# Drosophila melanogaster Orc1, Origin recognition complex subunit 1

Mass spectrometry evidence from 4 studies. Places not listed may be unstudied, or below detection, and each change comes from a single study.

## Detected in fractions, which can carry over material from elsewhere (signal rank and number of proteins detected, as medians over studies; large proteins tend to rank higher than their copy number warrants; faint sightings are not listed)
Kc167 cells, nucleus [no. 440 of 3600 (1 study)]
embryo, nucleus [no. 500 of 3600 (1 study)]

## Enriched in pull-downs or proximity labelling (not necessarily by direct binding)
ORC2-GFP pull-down vs Oregon R control pull-down [anti-GFP pull-downs from embryos of Drosophila melanogaster]: quantified only in ORC2-GFP (n=3)
hangover-GFP anti-GFP IP vs untagged control anti-GFP IP [nuclear extracts of Drosophila S2 cells]: 20x (n=3)